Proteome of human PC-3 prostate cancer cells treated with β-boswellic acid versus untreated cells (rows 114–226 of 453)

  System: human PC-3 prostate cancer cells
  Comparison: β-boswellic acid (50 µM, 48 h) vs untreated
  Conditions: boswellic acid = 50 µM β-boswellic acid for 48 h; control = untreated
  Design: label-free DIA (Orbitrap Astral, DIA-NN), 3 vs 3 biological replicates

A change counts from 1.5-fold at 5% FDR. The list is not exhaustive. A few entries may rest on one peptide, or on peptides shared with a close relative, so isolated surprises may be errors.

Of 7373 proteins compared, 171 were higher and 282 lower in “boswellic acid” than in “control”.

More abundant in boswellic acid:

| Gene | Description | Fold | Replicates agreeing |
| --- | --- | --- | --- |
| ROR1 | Inactive tyrosine-protein kinase transmembrane receptor ROR1 | 1.9x | 3/3 |
| CTSL | Procathepsin L | 1.9x | 3/3 |
| PRELID3B | PRELI domain containing protein 3B | 1.9x | 3/3 |
| OXLD1 | Oxidoreductase-like domain-containing protein 1 | 1.9x | 3/3 |
| LRP10 | Low-density lipoprotein receptor-related protein 10 | 1.9x | 3/3 |
| BCAR3 | Breast cancer anti-estrogen resistance protein 3 | 1.9x | 3/3 |
| PNPLA2 | Patatin-like phospholipase domain-containing protein 2 | 1.9x | 3/3 |
| LONRF2 | LON peptidase N-terminal domain and RING finger protein 2 | 1.9x | 3/3 |
| ASPM | Abnormal spindle-like microcephaly-associated protein | 1.8x | 3/3 |
| PRR15 | Proline-rich protein 15 | 1.8x | 3/3 |
| HSPA5 | Endoplasmic reticulum chaperone BiP | 1.8x | 3/3 |
| FABP4 | Fatty acid-binding protein, adipocyte | 1.8x | 3/3 |
| MB | Myoglobin | 1.8x | 3/3 |
| GK/GK3 | Glycerol kinase | 1.8x | 3/3 |
| ING3 | Inhibitor of growth protein 3 | 1.8x | 3/3 |
| OS9 | Protein OS-9 | 1.8x | 3/3 |
| TOX2 | TOX high mobility group box family member 2 | 1.8x | 3/3 |
| SLC31A1 | High affinity copper uptake protein 1 | 1.8x | 3/3 |
| ARFGAP3 | ADP-ribosylation factor GTPase-activating protein 3 | 1.7x | 3/3 |
| EPB41L5 | Band 4.1-like protein 5 | 1.7x | 3/3 |
| B3KRK8 | Vimentin | 1.7x | 3/3 |
| PPP1R15B | Protein phosphatase 1 regulatory subunit 15B | 1.7x | 3/3 |
| CD55 | Complement decay-accelerating factor | 1.7x | 3/3 |
| NDRG1 | N-myc downstream regulated 1 | 1.7x | 3/3 |
| GFPT1 | Glutamine--fructose-6-phosphate aminotransferase [isomerizing] 1 | 1.7x | 3/3 |
| CCPG1 | Cell cycle progression protein 1 | 1.7x | 3/3 |
| PNPLA8 | Calcium-independent phospholipase A2-gamma | 1.7x | 3/3 |
| SLC38A2 | Sodium-coupled neutral amino acid symporter 2 | 1.7x | 3/3 |
| COX17 | Cytochrome c oxidase copper chaperone | 1.7x | 3/3 |
| GARS1 | Glycine--tRNA ligase | 1.7x | 3/3 |
| ASNS | Asparagine synthetase [glutamine-hydrolyzing] | 1.7x | 3/3 |
| PYGB/PYGM | Glycogen phosphorylase, brain form | 1.7x | 3/3 |
| TCEA1 | Transcription elongation factor A protein 1 | 1.7x | 3/3 |
| PVR | Poliovirus receptor | 1.7x | 3/3 |
| PTMS | Parathymosin | 1.7x | 3/3 |
| SLC38A1 | Sodium-coupled neutral amino acid symporter 1 | 1.7x | 3/3 |
| DUSP6 | Dual specificity protein phosphatase 6 | 1.7x | 3/3 |
| ACSM2A | Acyl-coenzyme A synthetase ACSM2A, mitochondrial | 1.7x | 3/3 |
| CEBPB | CCAAT/enhancer-binding protein beta | 1.7x | 3/3 |
| PLAT | Tissue-type plasminogen activator | 1.7x | 3/3 |
| SH3BP2 | SH3 domain-binding protein 2 | 1.7x | 3/3 |
| NEBL/NEB | Nebulette | 1.7x | 3/3 |
| RILP | Rab-interacting lysosomal protein | 1.7x | 3/3 |
| AARS1 | Alanine--tRNA ligase, cytoplasmic | 1.7x | 3/3 |
| CDKN1B | Cyclin-dependent kinase inhibitor 1B | 1.7x | 3/3 |
| Q59FZ8 | LIM and SH3 domain protein 1 | 1.7x | 3/3 |
| SLC30A1 | Proton-coupled zinc antiporter SLC30A1 | 1.6x | 3/3 |
| LGR4 | Leucine-rich repeat-containing G-protein coupled receptor 4 | 1.6x | 3/3 |
| NUCB2 | Nucleobindin-2 | 1.6x | 3/3 |
| TMEM230 | Transmembrane protein 230 | 1.6x | 3/3 |
| NPC1 | NPC intracellular cholesterol transporter 1 | 1.6x | 3/3 |
| C4A/C4B | Complement C4-A | 1.6x | 3/3 |
| PTRH1 | Peptidyl-tRNA hydrolase | 1.6x | 3/3 |
| IFI16 | Gamma-interferon-inducible protein 16 | 1.6x | 3/3 |
| MIEN1 | Migration and invasion enhancer 1 | 1.6x | 3/3 |
| PLIN4 | Perilipin-4 | 1.6x | 3/3 |

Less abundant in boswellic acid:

| Gene name | Protein | Fold | Replicates agreeing |
| --- | --- | --- | --- |
| CENPL | Centromere protein L | 2.7x | 2/2 |
| SELENON | Selenoprotein N | 2.6x | 3/3 |
| NEMP1 | Nuclear envelope integral membrane protein 1 | 2.6x | 3/3 |
| CKAP2 | Cytoskeleton-associated protein 2 | 2.5x | 2/2 |
| SOX9 | Transcription factor SOX-9 | 2.5x | 3/3 |
| KIFC1 | Kinesin-like protein KIFC1 | 2.5x | 3/3 |
| CKS1B | Cyclin-dependent kinases regulatory subunit 1 | 2.5x | 3/3 |
| HECTD4 | HECT domain E3 ubiquitin protein ligase 4 | 2.5x | 3/3 |
| HELLS | Lymphoid-specific helicase | 2.4x | 3/3 |
| SMTN | Smoothelin | 2.4x | 3/3 |
| CA9 | Carbonic anhydrase 9 | 2.4x | 3/3 |
| KPNA2 | Importin subunit alpha-1 | 2.4x | 3/3 |
| SLC25A29 | Mitochondrial basic amino acids transporter | 2.4x | 3/3 |
| ATAD2 | ATPase family AAA domain-containing protein 2 | 2.4x | 3/3 |
| NUF2 | Kinetochore protein Nuf2 | 2.4x | 3/3 |
| LPCAT3 | Lysophospholipid acyltransferase 5 | 2.3x | 3/3 |
| CDK1 | Cyclin-dependent kinase 1 | 2.3x | 3/3 |
| SASS6 | Spindle assembly abnormal protein 6 homolog | 2.3x | 3/3 |
| B4GAT1 | Beta-1,4-glucuronyltransferase 1 | 2.3x | 3/3 |
| pk | Protein kinase | 2.3x | 3/3 |
| RAD51 | DNA repair protein RAD51 homolog 1 | 2.3x | 2/2 |
| CDCA3 | Cell division cycle-associated protein 3 | 2.3x | 3/3 |
| PET100 | Protein PET100 homolog, mitochondrial | 2.2x | 3/3 |
| PLA2G15 | Lysosomal phospholipase A and acyltransferase | 2.2x | 3/3 |
| SPARC | SPARC | 2.2x | 3/3 |
| NCAPH2 | Condensin-2 complex subunit H2 | 2.2x | 3/3 |
| SARAF | Store-operated calcium entry-associated regulatory factor | 2.2x | 3/3 |
| TSPAN8 | Tetraspanin-8 | 2.2x | 3/3 |
| ANLN | Anillin | 2.2x | 3/3 |
| FCHSD2 | F-BAR and double SH3 domains protein 2 | 2.2x | 3/3 |
| FOSL1 | Fos-related antigen 1 | 2.2x | 3/3 |
| RRM2 | Ribonucleoside-diphosphate reductase subunit M2 | 2.2x | 3/3 |
| NCAPG2 | Condensin-2 complex subunit G2 | 2.2x | 3/3 |
| FADS1 | Acyl-CoA (8-3)-desaturase | 2.2x | 3/3 |
| SPINDOC | Spindlin interactor and repressor of chromatin-binding protein | 2.2x | 3/3 |
| KDR | Vascular endothelial growth factor receptor 2 | 2.1x | 3/3 |
| FARP2 | FERM, ARH/RhoGEF and pleckstrin domain protein 2 | 2.1x | 3/3 |
| KCNK2 | Potassium channel subfamily K member 2 | 2.1x | 2/2 |
| FUNDC2 | FUN14 domain-containing protein 2 | 2.1x | 3/3 |
| DSCC1 | Sister chromatid cohesion protein DCC1 | 2.1x | 3/3 |
| CHEK1 | Serine/threonine-protein kinase Chk1 | 2.1x | 3/3 |
| ULBP3 | UL16-binding protein 3 | 2.1x | 3/3 |
| HGFAC | Hepatocyte growth factor activator serine protease | 2.1x | 3/3 |
| CIP2A | Protein CIP2A | 2.1x | 3/3 |
| CHCHD2/CHCHD2P9 | Coiled-coil-helix-coiled-coil-helix domain-containing protein 2 | 2.1x | 3/3 |
| C6orf89 | Bombesin receptor-activated protein C6orf89 | 2.1x | 3/3 |
| TEDC1 | Tubulin epsilon and delta complex protein 1 | 2.1x | 3/3 |
| NCAPD3 | Condensin-2 complex subunit D3 | 2.1x | 3/3 |
| SLC35F2 | Solute carrier family 35 member F2 | 2x | 3/3 |
| GINS3 | DNA replication complex GINS protein PSF3 | 2x | 3/3 |
| GINS4 | DNA replication complex GINS protein SLD5 | 2x | 3/3 |
| CDK2 | Cyclin-dependent kinase 2 | 2x | 3/3 |
| PPDPF | Pancreatic progenitor cell differentiation and proliferation factor | 2x | 3/3 |
| POLA2 | DNA polymerase alpha subunit B | 2x | 3/3 |
| TMEM161A | Transmembrane protein 161A | 2x | 3/3 |
| CCNB1 | G2/mitotic-specific cyclin-B1 | 2x | 2/2 |
| FAM168A | Protein FAM168A | 2x | 3/3 |